**Compounds identified in a non-fermented fruit juice by LC-MS/MS**

A fruit juice of unspecified type was extracted with ethanol and profiled by reversed-phase LC-MS/MS in positive ion mode. Compounds were named by matching fragment spectra to reference libraries, so only a small set of well-matched molecules is listed.

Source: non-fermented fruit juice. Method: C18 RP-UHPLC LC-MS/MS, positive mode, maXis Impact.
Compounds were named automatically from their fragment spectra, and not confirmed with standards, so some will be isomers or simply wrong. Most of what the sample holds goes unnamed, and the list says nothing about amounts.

- Citric acid
- Citropten
- Columbianetin prenyl ether
- Feruloylputrescine
- Isopimpinellin
- Isosakuranetin
- Oxypeucedanin
- Phenylalanine
- Tetrahydroharman-3-carboxylic acid
- Tryptophan

Several of the matches are coumarins and furanocoumarins, such as citropten, isopimpinellin and oxypeucedanin, together with the flavanone isosakuranetin and citric acid. This pattern points to citrus in the juice.